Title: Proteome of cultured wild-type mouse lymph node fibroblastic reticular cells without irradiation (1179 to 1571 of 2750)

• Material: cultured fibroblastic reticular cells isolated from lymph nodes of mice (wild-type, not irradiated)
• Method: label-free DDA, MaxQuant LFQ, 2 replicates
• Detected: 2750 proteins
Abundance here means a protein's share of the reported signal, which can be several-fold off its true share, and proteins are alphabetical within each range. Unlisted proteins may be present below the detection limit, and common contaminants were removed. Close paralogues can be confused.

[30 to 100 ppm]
symbol,protein_name
Abat,"4-aminobutyrate aminotransferase, mitochondrial"
Abca1,Phospholipid-transporting ATPase ABCA1
Abcf2,ATP-binding cassette sub-family F member 2
Abcg2,Broad substrate specificity ATP-binding cassette transporter ABCG2
Abi1,Abl interactor 1
Acaca,Acetyl-CoA carboxylase 1
Acin1,Apoptotic chromatin condensation inducer in the nucleus
Acsl3,Fatty acid CoA ligase Acsl3
Acsl5,Long-chain-fatty-acid--CoA ligase 5
Actr10,Actin-related protein 10
Add1,Alpha-adducin
Add3,Gamma-adducin
Adgre5,Adhesion G protein-coupled receptor E5
Adrm1,Proteasomal ubiquitin receptor ADRM1
Adss2,Adenylosuccinate synthetase isozyme 2
Afap1,Actin filament-associated protein 1
Afg3l2,Mitochondrial inner membrane m-AAA protease component AFG3L2
Agpat3,1-acyl-sn-glycerol-3-phosphate acyltransferase gamma
Alg2,"Alpha-1,3/1,6-mannosyltransferase ALG2"
Alyref,THO complex subunit 4
Amdhd2,N-acetylglucosamine-6-phosphate deacetylase
Ampd3,AMP deaminase 3
Angptl2,Angiopoietin-related protein 2
Anp32a,Acidic leucine-rich nuclear phosphoprotein 32 family member A
Ap3m1,AP-3 complex subunit mu-1
Apbb1ip,Amyloid beta A4 precursor protein-binding family B member 1-interacting protein
Api5,Apoptosis inhibitor 5
Apool,MICOS complex subunit Mic27
App,Amyloid-beta precursor protein
Arf6,ADP-ribosylation factor 6
Arhgef2,Rho guanine nucleotide exchange factor 2
Arsa,Arylsulfatase A
Atad3a,ATPase family AAA domain-containing protein 3A
Atl2,Atlastin-2
Atp5f1e,"ATP synthase F(1) complex subunit epsilon, mitochondrial"
Atp5mf,"ATP synthase F(0) complex subunit f, mitochondrial"
Atp6v0a2,V-type proton ATPase 116 kDa subunit a 2
Atp6v0c,V-type proton ATPase 16 kDa proteolipid subunit c
Bag3,BAG family molecular chaperone regulator 3
Bag6,Large proline-rich protein BAG6
Bak1,Bcl-2 homologous antagonist/killer
Bax,Apoptosis regulator BAX
Bcat1,"Branched-chain-amino-acid aminotransferase, cytosolic"
Bclaf1,Bcl-2-associated transcription factor 1
Blvrb,Flavin reductase (NADPH)
Brix1,Ribosome biogenesis protein BRX1 homolog
Brox,BRO1 domain-containing protein BROX
Btf3,Transcription factor BTF3
Bub3,Mitotic checkpoint protein BUB3
Bzw2,eIF5-mimic protein 1
C4b,Complement C4-B
Cab39,Calcium-binding protein 39
Carm1,Histone-arginine methyltransferase CARM1
Cavin3,Caveolae-associated protein 3
Cbx3,Chromobox protein homolog 3
Cd109,CD109 antigen
Cd151,CD151 antigen
Cd36,Platelet glycoprotein 4
Cdc5l,Cell division cycle 5-like protein
Cdh11,Cadherin-11
Cdh2,Cadherin-2
Cdk4,Cyclin-dependent kinase 4
Cept1,Choline/ethanolaminephosphotransferase 1
Cers2,Ceramide synthase 2
Cers5,Ceramide synthase 5
Cers6,Ceramide synthase 6
Cfl2,Cofilin-2
Clasp1,CLIP-associating protein 1
Clpp,"ATP-dependent Clp protease proteolytic subunit, mitochondrial"
Clpx,"ATP-dependent clpX-like chaperone, mitochondrial"
Cmpk1,UMP-CMP kinase
Cnpy3,Protein canopy homolog 3
Col18a1,Collagen alpha-1(XVIII) chain
Col4a2,Collagen alpha-2(IV) chain
Col5a2,Collagen alpha-2(V) chain
Comt,Catechol O-methyltransferase
Cops3,COP9 signalosome complex subunit 3
Cops4,COP9 signalosome complex subunit 4
Cops5,COP9 signalosome complex subunit 5
Cops6,COP9 signalosome complex subunit 6
Cotl1,Coactosin-like protein
Cox5a,"Cytochrome c oxidase subunit 5A, mitochondrial"
Cox6a1,"Cytochrome c oxidase subunit 6A1, mitochondrial"
Cox6c,Cytochrome c oxidase subunit 6C
Cpne1,Copine-1
Cpne2,Copine-2
Cpox,"Oxygen-dependent coproporphyrinogen-III oxidase, mitochondrial"
Cpq,Carboxypeptidase Q
Cpsf6,Cleavage and polyadenylation specificity factor subunit 6
Cpt1c,Palmitoyl thioesterase CPT1C
Creg1,Protein CREG1
Csnk2b,Casein kinase II subunit beta
Ctbp1,C-terminal-binding protein 1
Ctsk,Cathepsin K
Cul1,Cullin-1
Cul3,Cullin-3
Cyfip1,Cytoplasmic FMR1-interacting protein 1
Cygb,Cytoglobin
Dad1,Dolichyl-diphosphooligosaccharide--protein glycosyltransferase subunit DAD1
Dazap1,DAZ-associated protein 1
Dcakd,Dephospho-CoA kinase domain-containing protein
Ddah1,"N(G),N(G)-dimethylarginine dimethylaminohydrolase 1"
Ddah2,Putative hydrolase DDAH2
Ddx18,ATP-dependent RNA helicase DDX18
Ddx39a,ATP-dependent RNA helicase DDX39A
Degs1,Sphingolipid delta(4)-desaturase DES1
Dhcr7,7-dehydrocholesterol reductase
Dhrs4,Dehydrogenase/reductase SDR family member 4
Dnaja3,"DnaJ homolog subfamily A member 3, mitochondrial"
Drg1,Developmentally-regulated GTP-binding protein 1
Dync1li2,Cytoplasmic dynein 1 light intermediate chain 2
Dysf,Dysferlin
Eci2,Enoyl-CoA delta isomerase 2
Eea1,Early endosome antigen 1
Efemp1,EGF-containing fibulin-like extracellular matrix protein 1
Efemp2,EGF-containing fibulin-like extracellular matrix protein 2
Eif2a,Eukaryotic translation initiation factor 2A
Eif3k,Eukaryotic translation initiation factor 3 subunit K
Eif4e,Eukaryotic translation initiation factor 4E
Eif4h,Eukaryotic translation initiation factor 4H
Emc2,ER membrane protein complex subunit 2
Emc3,ER membrane protein complex subunit 3
Emc7,Endoplasmic reticulum membrane protein complex subunit 7
Eogt,EGF domain-specific O-linked N-acetylglucosamine transferase
Erlec1,Endoplasmic reticulum lectin 1
Ewsr1,RNA-binding protein EWS
Fads1,Acyl-CoA (8-3)-desaturase
Fads3,Fatty acid desaturase 3
Far1,Fatty acyl-CoA reductase 1
Fbn1,Fibrillin-1
Fkbp1a,Peptidyl-prolyl cis-trans isomerase FKBP1A
Fkbp3,Peptidyl-prolyl cis-trans isomerase FKBP3
Fkbp8,Peptidyl-prolyl cis-trans isomerase FKBP8
Flii,Protein flightless-1 homolog
Fndc3b,Fibronectin type III domain-containing protein 3B
Fubp1,Far upstream element-binding protein 1
Fv4,Retrovirus-related Env polyprotein from Fv-4 locus
Fxr1,RNA-binding protein FXR1
Galk2,N-acetylgalactosamine kinase
Gas6,Growth arrest-specific protein 6
Gcat,"2-amino-3-ketobutyrate coenzyme A ligase, mitochondrial"
Gcn1,Stalled ribosome sensor GCN1
Get3,ATPase GET3
Ggt5,Glutathione hydrolase 5 proenzyme
Ggt7,Glutathione hydrolase 7
Glod4,Glyoxalase domain-containing protein 4
Gna13,Guanine nucleotide-binding protein subunit alpha-13
Gnao1,Guanine nucleotide-binding protein G(o) subunit alpha
Gps1,COP9 signalosome complex subunit 1
Gsk3b,Glycogen synthase kinase-3 beta
Gtf2i,General transcription factor II-I
Gys1,"Glycogen [starch] synthase, muscle"
Hgfac,Hepatocyte growth factor activator serine protease
Hibch,"3-hydroxyisobutyryl-CoA hydrolase, mitochondrial"
Hint1,Adenosine 5'-monophosphoramidase HINT1
Hmgcs1,"Hydroxymethylglutaryl-CoA synthase, cytoplasmic"
Hnrnpdl,Heterogeneous nuclear ribonucleoprotein D-like
Hnrnph2,Heterogeneous nuclear ribonucleoprotein H2
Hnrnpll,Heterogeneous nuclear ribonucleoprotein L-like
Hprt1,Hypoxanthine-guanine phosphoribosyltransferase
Huwe1,E3 ubiquitin-protein ligase HUWE1
Igf2bp3,Insulin-like growth factor 2 mRNA-binding protein 3
Il6st,Interleukin-6 receptor subunit beta
Ints11,Integrator complex subunit 11
Ints7,Integrator complex subunit 7
Isoc2a,Isochorismatase domain-containing protein 2A
Kdelr1,ER lumen protein-retaining receptor 1
Kpna2,Importin subunit alpha-1
Kpna4,Importin subunit alpha-3
Lamc1,Laminin subunit gamma-1
Lclat1,Lysocardiolipin acyltransferase 1
Ldhb,L-lactate dehydrogenase B chain
Lgals9,Galectin-9
Lmnb2,Lamin-B2
Lpgat1,Acyl-CoA:lysophosphatidylglycerol acyltransferase 1
Lxn,Latexin
Lypla1,Acyl-protein thioesterase 1
Macrod1,ADP-ribose glycohydrolase MACROD1
Macroh2a2,Core histone macro-H2A.2
Magt1,Dolichyl-diphosphooligosaccharide--protein glycosyltransferase subunit MAGT1
Man2b2,Epididymis-specific alpha-mannosidase
Manf,Mesencephalic astrocyte-derived neurotrophic factor
Map1b,Microtubule-associated protein 1B
Map2k1,Dual specificity mitogen-activated protein kinase kinase 1
Mavs,Mitochondrial antiviral-signaling protein
Mboat7,Membrane-bound acylglycerophosphatidylinositol O-acyltransferase MBOAT7
Mcam,Cell surface glycoprotein MUC18
Mccc1,"Methylcrotonoyl-CoA carboxylase subunit alpha, mitochondrial"
Mcm4,DNA replication licensing factor MCM4
Mcm5,DNA replication licensing factor MCM5
Mcm6,DNA replication licensing factor MCM6
Mcm7,DNA replication licensing factor MCM7
Memo1,Protein MEMO1
Mospd2,Motile sperm domain-containing protein 2
Mpc2,Mitochondrial pyruvate carrier 2
Mpp1,55 kDa erythrocyte membrane protein
Mpst,3-mercaptopyruvate sulfurtransferase
Mri1,Methylthioribose-1-phosphate isomerase
Msmo1,Methylsterol monooxygenase 1
Mtnd1,NADH-ubiquinone oxidoreductase chain 1
Mtpn,Myotrophin
Mtx2,Metaxin-2
Mxra7,Matrix-remodeling-associated protein 7
Mydgf,Myeloid-derived growth factor
Myg1,MYG1 exonuclease
Myo1b,Unconventional myosin-Ib
Myo5a,Unconventional myosin-Va
Myo9b,Unconventional myosin-IXb
Naa25,"N-alpha-acetyltransferase 25, NatB auxiliary subunit"
Nampt,Nicotinamide phosphoribosyltransferase
Nap1l4,Nucleosome assembly protein 1-like 4
Naxd,ATP-dependent (S)-NAD(P)H-hydrate dehydratase
Naxe,NAD(P)H-hydrate epimerase
Ndufa12,NADH dehydrogenase [ubiquinone] 1 alpha subcomplex subunit 12
Ndufa6,NADH dehydrogenase [ubiquinone] 1 alpha subcomplex subunit 6
Ndufb10,NADH dehydrogenase [ubiquinone] 1 beta subcomplex subunit 10
Ndufb9,NADH dehydrogenase [ubiquinone] 1 beta subcomplex subunit 9
Nectin2,Nectin-2
Nfs1,Cysteine desulfurase
Nif3l1,NIF3-like protein 1
Nipsnap2,Protein NipSnap homolog 2
Nmt1,Glycylpeptide N-tetradecanoyltransferase 1
Nop2,28S rRNA (cytosine-C(5))-methyltransferase
Npc1,NPC intracellular cholesterol transporter 1
Nrbp1,Nuclear receptor-binding protein
Nrp1,Neuropilin-1
Nsfl1c,NSFL1 cofactor p47
Nt5dc3,5'-nucleotidase domain-containing protein 3
Nucb2,Nucleobindin-2
Nudc,Nuclear migration protein nudC
Numa1,Nuclear mitotic apparatus protein 1
Nup85,Nuclear pore complex protein Nup85
Nup98,Nuclear pore complex protein Nup98-Nup96
Opa1,"Dynamin-like GTPase OPA1, mitochondrial"
Ostc,Oligosaccharyltransferase complex subunit OSTC
Ostf1,Osteoclast-stimulating factor 1
Pacsin1,Protein kinase C and casein kinase substrate in neurons protein 1
Pacsin2,Protein kinase C and casein kinase substrate in neurons protein 2
Pafah1b2,Platelet-activating factor acetylhydrolase IB subunit alpha2
Palm,Paralemmin-1
Pdcd6,Programmed cell death protein 6
Pde2a,"cGMP-dependent 3',5'-cyclic phosphodiesterase"
Pdgfra,Platelet-derived growth factor receptor alpha
Pdhx,"Pyruvate dehydrogenase protein X component, mitochondrial"
Pepd,Xaa-Pro dipeptidase
Pfkm,"ATP-dependent 6-phosphofructokinase, muscle type"
Pi4k2a,Phosphatidylinositol 4-kinase type 2-alpha
Pigk,GPI-anchor transamidase
Pip4p1,"Type 1 phosphatidylinositol 4,5-bisphosphate 4-phosphatase"
Pla2g15,Lysosomal phospholipase A and acyltransferase
Plaa,Phospholipase A-2-activating protein
Plrg1,Pleiotropic regulator 1
Plxdc2,Plexin domain-containing protein 2
Pmpcb,Mitochondrial-processing peptidase subunit beta
Poglut1,Protein O-glucosyltransferase 1
Poglut2,Protein O-glucosyltransferase 2
Poldip2,Polymerase delta-interacting protein 2
Ppfibp1,Liprin-beta-1
Ppid,Peptidyl-prolyl cis-trans isomerase D
Ppox,Protoporphyrinogen oxidase
Ppp1r12a,Protein phosphatase 1 regulatory subunit 12A
Ppp3ca,Protein phosphatase 3 catalytic subunit alpha
Ppt1,Palmitoyl-protein thioesterase 1
Praf2,PRA1 family protein 2
Preb,Guanine nucleotide-exchange factor SEC12
Prkaa1,5'-AMP-activated protein kinase catalytic subunit alpha-1
Prkcd,Protein kinase C delta type
Psip1,PC4 and SFRS1-interacting protein
Psmb7,Proteasome subunit beta type-7
Psme2,Proteasome activator complex subunit 2
Ptcd1,"Pentatricopeptide repeat-containing protein 1, mitochondrial"
Ptges2,Prostaglandin E synthase 2
Ptpa,Serine/threonine-protein phosphatase 2A activator
Ptpn1,Tyrosine-protein phosphatase non-receptor type 1
Ptpn11,Tyrosine-protein phosphatase non-receptor type 11
Ptrh2,"Peptidyl-tRNA hydrolase 2, mitochondrial"
Purb,Transcriptional regulator protein Pur-beta
Rab34,Ras-related protein Rab-34
Rab5a,Ras-related protein Rab-5A
Rab5b,Ras-related protein Rab-5B
Rae1,mRNA export factor
Ralb,Ras-related protein Ral-B
Ranbp1,Ran-specific GTPase-activating protein
Ranbp2,E3 SUMO-protein ligase RanBP2
Rbm25,RNA-binding protein 25
Rcc1,Regulator of chromosome condensation
Rcc2,Protein RCC2
Rer1,Protein RER1
Rexo2,"Oligoribonuclease, mitochondrial"
Rhoa,Transforming protein RhoA
Rhog,Rho-related GTP-binding protein RhoG
Rpl38,Large ribosomal subunit protein eL38
Rras,Ras-related protein R-Ras
Rras2,Ras-related protein R-Ras2
RTRAF,"RNA transcription, translation and transport factor protein"
S100a11,Protein S100-A11
Sae1,SUMO-activating enzyme subunit 1
Sar1a,Small COPII coat GTPase SAR1A
Scamp3,Secretory carrier-associated membrane protein 3
Scarb1,Scavenger receptor class B member 1
Scd1,Acyl-CoA desaturase 1
Scp2,Sterol carrier protein 2
Sdcbp,Syntenin-1
Sdhc,"Succinate dehydrogenase cytochrome b560 subunit, mitochondrial"
Septin8,Septin-8
Sf1,Splicing factor 1
Sfrp1,Secreted frizzled-related protein 1
Sigmar1,Sigma non-opioid intracellular receptor 1
Sil1,Nucleotide exchange factor SIL1
Slc12a4,Solute carrier family 12 member 4
Slc1a4,Neutral amino acid transporter A
Slc25a10,Mitochondrial dicarboxylate carrier
Slc2a1,"Solute carrier family 2, facilitated glucose transporter member 1"
Slc35f6,Solute carrier family 35 member F6
Slc44a1,Choline transporter-like protein 1
Slc5a3,Sodium/myo-inositol cotransporter
Slc7a5,Large neutral amino acids transporter small subunit 1
Slit3,Slit homolog 3 protein
Smarca5,SWI/SNF-related matrix-associated actin-dependent regulator of chromatin subfamily A member 5
Smc3,Structural maintenance of chromosomes protein 3
Smpd2,Sphingomyelin phosphodiesterase 2
Smu1,WD40 repeat-containing protein SMU1
Snrnp40,U5 small nuclear ribonucleoprotein 40 kDa protein
Snrpa1,U2 small nuclear ribonucleoprotein A'
Snrpd2,Small nuclear ribonucleoprotein Sm D2
Snu13,NHP2-like protein 1
Snx12,Sorting nexin-12
Snx17,Sorting nexin-17
Snx5,Sorting nexin-5
Sorbs1,Sorbin and SH3 domain-containing protein 1
Spart,Spartin
Spns1,Protein spinster homolog 1
Sppl2a,Signal peptide peptidase-like 2A
Spr,Sepiapterin reductase
Sptlc2,Serine palmitoyltransferase 2
Srp54,Signal recognition particle subunit SRP54
Srp68,Signal recognition particle subunit SRP68
Srpra,Signal recognition particle receptor subunit alpha
Stim1,Stromal interaction molecule 1
Sting1,Stimulator of interferon genes protein
Stoml2,"Stomatin-like protein 2, mitochondrial"
Strn,Striatin
Stub1,E3 ubiquitin-protein ligase CHIP
Stx12,Syntaxin-12
Stx7,Syntaxin-7
Stxbp1,Syntaxin-binding protein 1
Sugt1,Protein SGT1 homolog
Supt16h,FACT complex subunit SPT16
Sypl1,Synaptophysin-like protein 1
Tapbp,Tapasin
Tax1bp1,Tax1-binding protein 1 homolog
Tbc1d15,TBC1 domain family member 15
Thbd,Thrombomodulin
Thrap3,Thyroid hormone receptor-associated protein 3
Timm44,Mitochondrial import inner membrane translocase subunit TIM44
Tinagl1,Tubulointerstitial nephritis antigen-like
Tln2,Talin-2
Tmbim6,Bax inhibitor 1
Tmed4,Transmembrane emp24 domain-containing protein 4
Tmem14c,Transmembrane protein 14C
Tmx1,Thioredoxin-related transmembrane protein 1
Tollip,Toll-interacting protein
Tom1,Target of Myb1 membrane trafficking protein
Top1,DNA topoisomerase 1
Tpr,Nucleoprotein TPR
Tra2a,Transformer-2 protein homolog alpha
Tram1,Translocating chain-associated membrane protein 1
Trio,Triple functional domain protein
Tsn,Translin
Ttyh3,Protein tweety homolog 3
Tuba4a,Tubulin alpha-4A chain
Txn,Thioredoxin
Txndc12,Thioredoxin domain-containing protein 12
Txndc17,Thioredoxin domain-containing protein 17
Ube2d2/Ube2d3,Ubiquitin-conjugating enzyme E2 D2
Ube2k,Ubiquitin-conjugating enzyme E2 K
Ubr4,E3 ubiquitin-protein ligase UBR4
Ubxn4,UBX domain-containing protein 4
Ufl1,E3 UFM1-protein ligase 1
Ufsp2,Ufm1-specific protease 2
Ugp2,UTP--glucose-1-phosphate uridylyltransferase
Uqcrb,Cytochrome b-c1 complex subunit 7
Uqcrq,Cytochrome b-c1 complex subunit 8
Urod,Uroporphyrinogen decarboxylase
Usp9x,Ubiquitin carboxyl-terminal hydrolase 9X
Vkorc1,Vitamin K epoxide reductase complex subunit 1
Vti1b,Vesicle transport through interaction with t-SNAREs homolog 1B
Washc5,WASH complex subunit 5
Wls,Protein wntless homolog
Ybx3,Y-box-binding protein 3
Yif1b,Protein YIF1B
Yipf3,Protein YIPF3
Znf326,DBIRD complex subunit ZNF326